## Pseudomonas aeruginosa PA2764 (AB hydrolase-1 domain-containing protein) [Q9I079]

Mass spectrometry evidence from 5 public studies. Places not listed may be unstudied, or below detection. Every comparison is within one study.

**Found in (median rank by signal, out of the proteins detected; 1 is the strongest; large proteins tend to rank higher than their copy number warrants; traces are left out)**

- cultured cells; no. 1600 of 3800 (5 studies, 580 to 2100)

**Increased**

- oxaborole-resistant mutant 5 vs wild type [Pseudomonas aeruginosa cultured in LB medium to early stationary phase]: 2.2× (n=4)
- oxaborole-resistant mutant 7 vs wild type [Pseudomonas aeruginosa cultured in LB medium to early stationary phase]: 2.3× (n=4)
- oxaborole-resistant mutant 11 vs wild type [Pseudomonas aeruginosa cultured in LB medium to early stationary phase]: 1.6× (n=4)